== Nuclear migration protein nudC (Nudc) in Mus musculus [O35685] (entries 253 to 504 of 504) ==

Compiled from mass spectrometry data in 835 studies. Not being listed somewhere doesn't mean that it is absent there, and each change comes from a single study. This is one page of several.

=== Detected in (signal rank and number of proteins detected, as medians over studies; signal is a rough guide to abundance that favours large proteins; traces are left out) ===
- kidney abscess (Mus musculus with Staphylococcus aureus); no. 840 of 2100 (1 study)
- heart; no. 1100 of 3800 (30 studies, middle half 920 to 1400)
- distal colon; no. 1400 of 6000 (1 study)
- muscle; no. 1100 of 3500 (2 studies, 1000 to 1200)
- corpus callosum; no. 1300 of 5100 (2 studies, 1200 to 1500)
- EpH4 cells; no. 800 of 1800 (1 study)
- subcutaneous adipose tissue; no. 1500 of 6200 (2 studies, 1100 to 1800)
- right ventricle; no. 1300 of 4800 (4 studies, 1200 to 1300)
- olfactory bulb; no. 1100 of 3600 (3 studies, 520 to 1400)
- heart left ventricle; no. 1000 of 2900 (7 studies, 590 to 1200)
- brain endothelial cells; no. 1200 of 3700 (6 studies, 330 to 1500)
- skin; no. 980 of 2600 (4 studies, 920 to 1100)
- proximal colon; no. 1500 of 5900 (1 study)
- liver endothelial cells; no. 1200 of 4100 (1 study)
- left ventricle; no. 1300 of 4700 (6 studies, 1000 to 1400)
- mixed forebrain culture; no. 1100 of 3300 (1 study)
- motor cortex; no. 880 of 2100 (1 study)
- colon; no. 1100 of 3400 (11 studies, middle half 1100 to 1400)
- aorta; no. 1200 of 4000 (4 studies, 890 to 1700)
- small intestine epithelium; no. 1300 of 4200 (2 studies, 920 to 1700)
- colon absorptive progenitor cells; no. 820 of 1600 (1 study)
- colon epithelium (Mus musculus with Citrobacter rodentium); no. 1600 of 6300 (1 study)
- submandibular gland; no. 1300 of 3900 (1 study)
- brown adipose tissue; no. 1400 of 4500 (10 studies, middle half 1300 to 1700)
- alveolar macrophages; no. 1300 of 4000 (1 study)
- Purkinje cells; no. 1100 of 2600 (1 study)
- hippocampal CA pyramidal cell layer; no. 1300 of 3800 (1 study)
- MIN6 cells; no. 1600 of 5600 (2 studies, 640 to 2600)
- aortic arch; no. 940 of 1900 (2 studies, 810 to 1100)
- bone marrow-derived dendritic cells; no. 1200 of 2900 (2 studies, 1100 to 1200)
- dentate gyrus granule cell layer; no. 1300 of 3700 (1 study)
- skeletal muscle; no. 1300 of 3700 (12 studies, middle half 1000 to 1600)
- soleus muscle; no. 1500 of 4500 (6 studies, 900 to 2700)
- TtT/GF cells; no. 980 of 2000 (1 study)
- forepaw; no. 1300 of 3500 (1 study)
- calvarial osteoblasts; no. 1600 of 4800 (1 study)
- blood plasma; no. 1100 of 2400 (1 study)
- dorsal root ganglion macrophages; no. 970 of 1900 (1 study)
- kidney cortex; no. 960 of 1800 (1 study)
- cortical thymic epithelial cells; no. 1200 of 2900 (1 study)
- medial forebrain bundle; no. 880 of 1500 (1 study)
- nucleus accumbens; no. 1000 of 1900 (3 studies, 510 to 1500)
- ventral mesencephalon; no. 890 of 1500 (1 study)
- prostate; no. 1300 of 3100 (2 studies, 1200 to 1400)
- intestinal epithelial cells; no. 2000 of 7300 (1 study)
- cardiomyocytes; no. 1800 of 5800 (2 studies, 760 to 2800)
- lymph node fibroblastic reticular cells; no. 1200 of 2800 (1 study)
- cortical GFP-negative cells; no. 1500 of 3900 (2 studies, 1400 to 1600)
- cardiac endothelial cells; no. 1100 of 2100 (1 study)
- cochlea; no. 920 of 1500 (1 study)
- sperm; no. 1600 of 4600 (2 studies, 1100 to 2200)
- ascites; no. 950 of 1500 (2 studies, 710 to 1200)
- mesangial cells; no. 1500 of 3500 (1 study)
- suprachiasmatic nucleus; no. 970 of 1500 (1 study)
- splenic CD4+ T cells; no. 1000 of 1700 (1 study)
- bone marrow-derived macrophages (Mus musculus with Mycobacterium avium); no. 1200 of 2100 (1 study)
- cerebrospinal fluid; no. 1100 of 1900 (2 studies)
- rectus femoris muscle; no. 1300 of 2700 (1 study)
- monocytic MDSCs; no. 1100 of 1900 (1 study)
- synovial fluid; no. 1200 of 2000 (1 study)
- 3T3-L1 adipocytes; no. 1400 of 3000 (1 study)
- circle of Willis; no. 1700 of 4000 (1 study)
- bone marrow-derived dendritic cells (Mus musculus with Murine coronavirus); no. 1400 of 2600 (1 study)
- superior mesenteric artery; no. 1400 of 2400 (1 study)
- muscle-tendon junction; no. 1700 of 3400 (1 study)
- blood myeloid cells; no. 2300 of 6000 (1 study)
- medial prefrontal cortex; no. 1500 of 2400 (1 study)
- heart infarct border zone; no. 1600 of 2900 (1 study)
- gastrocnemius muscle; no. 1700 of 3400 (5 studies, 410 to 2000)
- dentate gyrus; no. 1800 of 3800 (2 studies, 1700 to 2000)
- mammary xenograft tumor (Homo sapiens with Mus musculus); no. 2700 of 8100 (1 study)
- cecal submucosal edema; no. 1400 of 2100 (1 study)
- urine; no. 1400 of 2000 (1 study)
- aortic root; no. 1500 of 2400 (1 study)
- tibialis anterior muscle; no. 2000 of 3000 (1 study)
- tendon; no. 2200 of 3600 (1 study)
- intestinal crypts; no. 2400 of 4100 (1 study)
- liver-recruited macrophages; no. 2800 of 4600 (1 study)
- hippocampal graft (Homo sapiens with Mus musculus); no. 3600 of 7600 (1 study)

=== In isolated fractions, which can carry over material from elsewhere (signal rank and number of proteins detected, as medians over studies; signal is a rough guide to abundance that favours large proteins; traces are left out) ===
- MH-S cells, extracellular vesicles; no. 87 of 4300 (1 study)
- mesothelial cells, cytosol; no. 130 of 4200 (1 study)
- stem cells, chromatin; no. 170 of 4300 (1 study)
- embryonic stem cells, cytosol; no. 180 of 3300 (1 study)
- brain endothelial cells, extracellular vesicles; no. 230 of 4900 (1 study)
- cortical cultures, culture medium (Mus musculus with Human alphaherpesvirus 1); no. 200 of 2600 (1 study)
- C2C12 cells, cytoplasm; no. 360 of 6900 (1 study)
- hepatic stellate cells, cytosol; no. 250 of 3100 (1 study)
- bone marrow, cytoplasm; no. 420 of 7300 (1 study)
- cortical cultures, culture medium; no. 250 of 2500 (1 study)
- astrocytes, culture medium; no. 300 of 3400 (1 study)
- E0771 LM2 cells, plasma membrane; no. 310 of 3300 (1 study)
- primary neurons, culture medium; no. 130 of 470 (1 study)
- cytotoxic T cells, culture medium; no. 190 of 1000 (1 study)
- striatum synaptosomes, synaptosomes; no. 320 of 2500 (1 study)
- Melan-a cells, culture medium; no. 190 of 850 (1 study)
- small intestinal epithelial cells, cytosol; no. 450 of 4900 (1 study)
- embryonic fibroblasts, cytoplasm; no. 310 of 2000 (1 study)
- Renca cells, extracellular vesicles; no. 220 of 840 (1 study)
- embryonic fibroblasts, culture medium; no. 360 of 2300 (2 studies, 230 to 500)
- SCLC cells, extracellular vesicles; no. 380 of 2300 (1 study)
- Neuro-2a cells, soluble fraction; no. 290 of 1300 (1 study)
- Tm1 cells, culture medium; no. 250 of 940 (1 study)
- cerebral cortex, synaptoneurosomes; no. 780 of 8600 (1 study)
- hippocampus, cytosol; no. 760 of 7800 (1 study)
- brain microvessels, microvascular fragments; no. 860 of 9100 (1 study)
- heart left ventricle, soluble fraction; no. 560 of 3800 (1 study)
- pancreas, soluble fraction; no. 580 of 4000 (1 study)
- embryonic stem cells, acid-extracted histones; no. 320 of 1200 (1 study)
- primary hepatocytes, culture medium; no. 500 of 2900 (1 study)
- bone marrow neutrophils, neutrophil extracellular traps (Mus musculus with SFTS virus); no. 600 of 4200 (1 study)
- cerebral cortex, cytosol; no. 850 of 8200 (1 study)
- frontal cortex, synaptosomes; no. 520 of 3000 (1 study)
- primary myoblasts, cytoplasm; no. 600 of 3800 (1 study)
- gonadal white adipocytes, culture medium; no. 800 of 6900 (1 study)
- lung, nuclear extract; no. 850 of 7400 (1 study)
- brain, synaptic vesicles; no. 560 of 3100 (1 study)
- epiblast stem cells, chromatin; no. 640 of 4000 (1 study)
- pancreatic cancer cells, culture medium; no. 550 of 2800 (1 study)
- liver, post-nuclear supernatant; no. 650 of 3800 (1 study)
- kidney, nuclear extract; no. 890 of 7200 (1 study)
- retina photoreceptor segments, photoreceptor segments; no. 600 of 3000 (1 study)
- testis, 80S ribosomes; no. 400 of 1400 (1 study)
- cortical neuron neurites, neurites; no. 740 of 4500 (1 study)
- liver, extracellular matrix; no. 620 of 2800 (1 study)
- retina outer nuclear layer, outer nuclear layer; no. 700 of 3200 (1 study)
- 9091 pancreatic cancer cells, culture medium; no. 650 of 2700 (1 study)
- cortical neuron soma, soma; no. 960 of 5800 (1 study)
- early differentiated embryonic stem cells, chromatin; no. 840 of 4200 (1 study)
- embryonic stem cells, nucleus; no. 860 of 4200 (3 studies, 420 to 1500)
- mesothelial cells, membranes; no. 1100 of 6000 (1 study)
- T-cell blasts, exosomes; no. 770 of 3100 (1 study)
- embryonic stem cells, chromatin; no. 830 of 3500 (3 studies, 820 to 860)
- liver, cytoplasm; no. 1200 of 6600 (1 study)
- bone marrow neutrophils, neutrophil extracellular traps; no. 1000 of 4600 (1 study)
- embryonic stem cells, mitotic chromosomes; no. 870 of 3100 (1 study)
- T-cell blasts, T-cell immunological synaptosomes; no. 900 of 3300 (1 study)
- brown adipose tissue, mitochondria; no. 1000 of 4300 (1 study)
- cancer-associated fibroblasts, culture medium; no. 940 of 3400 (1 study)
- lung, extracellular vesicles; no. 970 of 3600 (1 study)
- GT1-7 cells, light organelle pellet; no. 980 of 3500 (1 study)
- bone marrow, membranes; no. 1500 of 8500 (1 study)
- liver, nuclear extract; no. 1400 of 6500 (1 study)
- embryonic fibroblasts, membranes; no. 1100 of 3700 (1 study)
- cerebral cortex, synaptosomes; no. 1400 of 6400 (2 studies, 1200 to 1600)
- hippocampus, synaptosomes; no. 1300 of 5000 (3 studies, 1100 to 1700)
- inferior colliculus, synaptosome-enriched P2 fraction; no. 1300 of 4700 (1 study)
- pluripotent stem cells, chromatin; no. 1600 of 5600 (1 study)
- striatum, synaptosomes; no. 2100 of 7800 (1 study)

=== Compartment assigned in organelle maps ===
- cytosol; E14TG2a cells, RAW264.7 cells
- cytoplasm; liver

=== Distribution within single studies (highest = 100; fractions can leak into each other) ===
- germinal vesicle oocytes 100, metaphase II oocytes 73, 1-cell embryo 69, 2-cell embryo 65, down to blastocyst 20
- spleen 100, cerebellum 86, skeletal muscle 55, telencephalon 53, down to liver 33
- thymus 100, spleen 38, lung 9
- MII oocytes 100, late 1-cell embryo 97, late 2-cell embryo 95, 4-cell embryo 95, down to blastocyst 27
- BV-2 cells 100, cultured microglia 52, microglia 24
- small intestine 100, brain 86, liver 83, kidney 77, down to skeletal muscle 38
- paw skin 100, dorsal root ganglion 97, dorsal spinal cord 50, sciatic nerve 42
- fractions of neural stem cells: cytosol 100, whole 56, nucleus 10
- fractions of 4T1 cells: large extracellular vesicles 100, 2800 g pellet 89, motile vesicles 86, blebbisomes 82, down to small extracellular vesicles 36

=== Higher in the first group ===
- conditioned medium of lethally irradiated mouse 3T3-J2 fibroblast feeder cells | low-quality vs standard-quality feeder layer, medium at 16 h | 1.5x (n=3)
- primary B cells from mouse lymph nodes, activated in culture | LPS + IL-4 stimulation vs naive | 2.9x (n=3)
- primary B cells from mouse lymph nodes | activated vs naive | 4.7x (n=3)
- CD19+ B cells sorted from lymph nodes of adult C57BL/6 mice | LPS and IL-4 (24 h) vs naive | 3x (n=3)
- B cells purified from lymph nodes of adult C57BL/6 mice | anti-CD40 (40 h) vs naive | 2.6x (n=3)
- B cells purified from lymph nodes of adult C57BL/6 mice | anti-CD40 + IL-4 (40 h) vs naive | 3.7x (n=3)
- B cells purified from lymph nodes of adult C57BL/6 mice | anti-IgM (40 h) vs naive | 4.6x (n=3)
- B cells purified from lymph nodes of adult C57BL/6 mice | anti-IgM + anti-CD40 (40 h) vs naive | 4.9x (n=3); this study has 2 more such comparisons
- CD8+ T cells from wild-type mice | CD3/CD28 stimulation for 48 h vs not stimulated, Foxk1 knockout | 1.5x (n=4)
- mouse embryonic stem cells (E14TG2a) differentiated towards epiblast-like cells | 48 h of epiblast-like cell induction vs untreated | 1.6x (n=4)
- mouse embryonic stem cells (E14TG2a) differentiated towards epiblast-like cells | 72 h of epiblast-like cell induction vs untreated | 1.7x (n=4)
- hearts of 26-day-old Bud23 fl/fl mice | Bud23 knockout (Mck-Cre) vs Cre-negative littermate control | 2.2x (n=3)
- heart tissue of mice | heterozygous Chchd10 mutant knock-in vs wild type | 1.4x (n=4)
- liver of LAP-tTA/tetO-MYC mice | MYC-driven hepatocellular carcinoma (MYC on) vs normal liver (MYC off) | 3.5x (n=9)
- cytoplasmic fraction of livers from 3-month-old C57BL/6 mice | hepatocyte-specific Atg7 knockout vs control | 1.7x
- naive CD4+ T cells purified from spleens of mice | 24 h activation with anti-CD3/CD28 vs resting, young mice | 2.2x (n=3)
- mouse NIH-3T3 fibroblasts | valinomycin vs vehicle | 1.9x (n=3)
- oocytes isolated from mouse ovaries | postnatal day 5 vs day 2 | 3.4x (n=6)
- oocytes isolated from mouse ovaries | postnatal day 10 vs day 5 | 1.5x (n=6)
- sorted blood reticulocytes of mice | Ube2h conditional knockout (Vav1-Cre) vs wild type | 1.4x (n=3)
- sorted blood reticulocytes of mice | Maea conditional knockout (Vav1-Cre) vs wild type | 1.5x (n=2)
- flow-sorted splenic CD4+ T cells from Plasmodium chabaudi-infected mice at day 6 of infection | activated (CD11a-positive) vs control (CD11a-negative) CD4+ T cells, in wild-type mice | 2.1x (n=3)
- flow-sorted splenic CD4+ T cells from Plasmodium chabaudi-infected mice at day 6 of infection | activated (CD11a-positive) vs control (CD11a-negative) CD4+ T cells, in P2rx7 knockout mice | 1.8x (n=3)
- tears of adult female mice | corneal abrasion (18 h) vs basal, in Pax6+/+ mice | 1.5x (n=5)
- 24 h urine collections from adult LRP2(fl/fl);apoE-Cre mice | proximal tubule megalin deletion vs Cre-negative control, before cardiac arrest and CPR | 3.1x (n=2)

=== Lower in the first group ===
- secreted proteins in concentrated culture supernatant of mouse 9091 pancreatic cancer cells | trametinib plus nintedanib (7 days) vs untreated | 1.6x (n=3)
- mouse Ba/F3 cells expressing FLT3-ITD with the insertion in the juxtamembrane domain | quizartinib (24 h) vs untreated | 2x (n=4)
- blastocysts from C57BL/6J female x PWK/PhJ male mice, cultured in vitro from 8-cell embryos vs full-grown oocytes of C57BL/6J female mice | blastocyst vs full-grown oocyte | 6.8x (n=2)
- conditioned serum-free medium of differentiated C2C12 myotubes | insulin (10 nM, 6 h) vs untreated | 1.6x (n=5)
- cerebellar synaptosomes of postnatal day 14 mice | Cstb knockout vs wild type | 1.7x (n=5)
- mouse embryonic fibroblasts and early iPSC colonies during reprogramming with Yamanaka factors | CYLD-deficient vs wild-type, day 3 of reprogramming | 2.1x (n=3)
- mouse embryonic fibroblasts and early iPSC colonies during reprogramming with Yamanaka factors | CYLD-deficient vs wild-type, day 4 of reprogramming | 2x (n=3)
- neutrophils differentiated from mouse Hoxb8 cells for 4 days vs mouse Hoxb8 cell-derived progenitors, before differentiation | day 4 neutrophils vs day 0 progenitors, control cells | 2.7x (n=3)
- mini-gut organoids grown from mouse Lgr5+ intestinal stem cells in Matrigel | differentiated enterocyte-like state (Wnt inhibition with IWP-2) vs crypt-like state (Wnt stimulation with CHIR99021) | 1.8x (n=3)
- mini-gut organoids grown in Matrigel from mouse Lgr5+ intestinal stem cells | differentiated (Wnt inhibition, IWP-2) vs crypt-like (Wnt stimulation, CHIR99021) | 1.8x (n=3)
- microdissected small cell lung cancer tumor areas from formalin-fixed lungs of RPF genetically engineered mice | cisplatin-treated alveolar lesions vs vehicle-treated central lesions | 2.1x (n=3)
- mouse embryonic fibroblast (MEF) cells | osmotic stress (sucrose 450 mosm/L, 24 h) vs control medium, both mock transfected | 1.5x (n=5)
- oocyte-like cells (mini-oocytes) induced in culture from mouse embryonic stem cells vs fully grown oocytes collected from ovaries of mice | 4F mini-oocytes (day 21) vs in vivo fully grown oocytes | 2.5x (n=3)
- oocyte-like cells (mini-oocytes) induced in culture from mouse embryonic stem cells vs fully grown oocytes collected from ovaries of mice | 8F mini-oocytes (day 21) vs in vivo fully grown oocytes | 2.3x (n=3)
- neocortex lysate of CD-1 mice | E15.5 vs E14 | 1.7x (n=3)
- primary myoblasts isolated from mouse gastrocnemius muscle and expanded in culture | ERK inhibitor (24 h) vs DMSO | 1.8x (n=3)
- serum-free conditioned medium of mouse RAW264.7 macrophage cells | DMXAA (4 h) vs DMSO | 1.7x (n=3)

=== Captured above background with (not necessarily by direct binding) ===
- streptavidin pull-downs of biotinylated proteins from cortex of adult mice with astrocyte-specific AAV expression | astrocyte TurboID pull-down vs tdTomato control pull-down, both LPS-injected | 4.3x (n=3)
- streptavidin pull-downs from brainstem of adult mice | TH-Cre;Rosa26-TurboID biotinylated-protein pull-down vs wild-type without TurboID | 4.2x (n=3)
- affinity pull-downs from cultured mouse cells | TUBA4A pull-down vs GFP alone | 3.6x (n=8)
- immunoprecipitates from E11.5 mouse embryos | IFT140 pull-down vs GFP control pull-down, in wild-type embryos | 31x (n=6)
- immunoprecipitates from E11.5 mouse embryos | IFT140 pull-down vs GFP control pull-down, in Wdr35 knockout embryos | 15x (n=6)
- immunoprecipitates from mouse hippocampus extract | anti-α5 IP vs anti-Gria2/3 control IP | 2x (n=4)
- streptavidin pull-downs of biotinylated proteins from mouse im-PSC-C2 pancreatic fibroblasts | BirA*-ILK proximity labelling vs BirA* control | 93x (n=3)
- streptavidin pull-downs from mouse MuTuDC dendritic cells expressing TurboID-IRAP | biotin added vs no biotin, after yeast cell uptake | 2.6x (n=4)
- RIME antibody pull-downs from mouse Neuro-2a cells | anti-ARGLU1 pull-down vs IgG, both vehicle-treated | 2.8x (n=2)
- streptavidin pull-downs from plantar paw skin of adult mice fed biotin water | Advillin-Cre TurboID vs Cre-negative control, both given biotin water | 2.4x (n=9)

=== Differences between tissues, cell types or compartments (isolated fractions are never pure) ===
- extracellular vesicles from mouse 4T1 breast cancer cells | MoVes vs small EVs | 2.7x higher (n=3)
- Mus musculus | brain capillary fraction vs whole brain lysate | 3.9x lower (n=4)
- Mus musculus | secretory progenitors and deep crypt secretory cells vs stem cells | 2.2x lower (n=3)
- Mus musculus | GFP-positive interneurons vs GFP-negative cells, both from sham mice | 1.8x higher (n=6)
- Mus musculus | dorsal spinal cord vs dorsal root ganglia | 1.9x lower (n=6)
- Mus musculus | kidney vs brain | 1.6x lower (n=2)
- Mus musculus nuclear extract | kidney vs liver, ZT4 | 1.7x higher (n=3)
- Mus musculus | liver vs brain | 1.4x lower (n=2)
- Mus musculus | lung vs kidney | quantified only in lung (n=3)
- Mus musculus nuclear extract | lung vs liver, ZT7 | 1.8x higher (n=3)
- Mus musculus | mesangial cells vs endothelial cells | 1.6x lower (n=5)
- mouse neural stem cells | nucleus vs whole cell input | 5.8x lower (n=4)
- mouse neural stem cells | nucleus vs cytosol | 11x lower (n=4)
- Mus musculus | podocytes vs endothelial cells | 1.7x lower (n=5)
- Mus musculus T-cell blasts | TIS vs parental cell lysate | 1.6x lower (n=3)
- Mus musculus T-cell blasts | exosomes vs parental cell lysate | 1.6x lower (n=3)
- Mus musculus | telencephalon vs cerebellum | 1.7x lower (n=4)
- Mus musculus | thymus vs spleen | 2.3x higher (n=3)

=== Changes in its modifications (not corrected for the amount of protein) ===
- S136 phosphorylation (O35685): hippocampus of adult male C57BL/6N mice | pilocarpine-induced status epilepticus vs mock treatment, both 4 h after, diazepam given to both | 1.6x higher (n=4)
- S139 phosphorylation (O35685): mouse 3T3-L1 adipocytes differentiated in culture | TNF vs untreated, both insulin-stimulated | 1.7x higher (n=4)
- S139 phosphorylation (O35685): mouse 3T3-L1 adipocytes differentiated in culture | TNF vs untreated, both unstimulated | 1.8x higher (n=4)
- S139 phosphorylation (O35685): mouse Ba/F3 pro-B cells expressing JAK2 | ruxolitinib and EPO vs EPO alone, wild-type JAK2 | 1.6x lower (n=4)
- S139 phosphorylation (O35685): mouse Ba/F3 pro-B cells expressing JAK2 V617F | Ybx1 shRNA knockdown vs non-targeting shRNA | 1.6x lower (n=4)
- S139 phosphorylation (O35685): quiescent primary lung fibroblasts from mice, grown to confluence in culture | 450 mOsm/l medium vs 350 mOsm/l control, both at 37 °C | 1.9x lower (n=2)
- S139 phosphorylation (O35685): quiescent primary lung fibroblasts from mice, grown to confluence in culture | 32 °C vs 37 °C, both in 350 mOsm/l medium | 1.4x lower (n=2)
- T108 phosphorylation (O35685): mouse 3T3-L1 adipocytes differentiated in culture | chronic insulin vs untreated, both insulin-stimulated | 1.7x higher (n=4)
- T108 phosphorylation (O35685): mouse 3T3-L1 adipocytes differentiated in culture | dexamethasone vs untreated, both unstimulated | 1.5x higher (n=4)
- T108 phosphorylation (O35685): mouse 3T3-L1 adipocytes differentiated in culture | TNF vs untreated, both unstimulated | 2.1x higher (n=4)
- T108 phosphorylation (O35685): mouse Ba/F3 pro-B cells expressing JAK2 | JAK2 V617F vs wild-type JAK2, both untreated | quantified only in WT untreated (n=4)
- T108 phosphorylation (O35685): mouse Ba/F3 pro-B cells expressing JAK2 | EPO vs untreated, wild-type JAK2 | quantified only in WT untreated (n=4)
- T108 phosphorylation (O35685): mouse Ba/F3 pro-B cells expressing JAK2 V617F | Ybx1 shRNA knockdown vs non-targeting shRNA | 1.6x lower (n=4)
- T108 phosphorylation (O35685): mouse Ba/F3 cells expressing FLT3-ITD with the insertion in the juxtamembrane domain | quizartinib (1.5 h) vs untreated | 2.8x higher (n=4)
- T108 phosphorylation (O35685): quiescent primary lung fibroblasts from mice, grown to confluence in culture | 32 °C vs 37 °C, both in 350 mOsm/l medium | 3.3x lower (n=2)
- T99 phosphorylation (O35685): mouse 3T3-L1 adipocytes differentiated in culture | insulin (100 nM, 10 min) vs no insulin, in control cells | 3.5x higher (n=6)
- T99 phosphorylation (O35685): mouse 3T3-L1 adipocytes differentiated in culture | insulin (100 nM, 10 min) vs no insulin, in dexamethasone-treated cells | 4.6x higher (n=4)
- T99 phosphorylation (O35685): mouse 3T3-L1 adipocytes differentiated in culture | insulin (100 nM, 10 min) vs no insulin, in MPQ-treated cells | 3.9x higher (n=4)
- T99 phosphorylation (O35685): mouse 3T3-L1 adipocytes differentiated in culture | chronic insulin vs untreated, both insulin-stimulated | 2.5x lower (n=4); this study has 2 more such comparisons
- T99 phosphorylation (O35685): ULK1/ULK2 double knockout mouse embryonic fibroblasts | HBSS starvation (1 h) vs fed DMEM, in ULK1-re-expressing cells | 2x lower (n=5)
- T99 phosphorylation (O35685): Erk1-knockout, Erk2-null mouse embryonic stem cells expressing analogue-sensitive Erk2 Q103A and inducible cRAF-ErT2 | 4OHT induction of cRAF-ErT2 (2 h) vs non-induced, both with DMSO | 2.5x higher (n=3)
- T99 phosphorylation (O35685): Erk1-knockout, Erk2-null mouse embryonic stem cells expressing analogue-sensitive Erk2 Q103A and inducible cRAF-ErT2 | 1-NM-PP1 vs DMSO pretreatment, both with 4OHT induction | 1.8x lower (n=3)
- T99 phosphorylation (O35685): quiescent primary lung fibroblasts from mice, grown to confluence in culture | 32 °C vs 37 °C, both in 350 mOsm/l medium | 2.1x lower (n=2)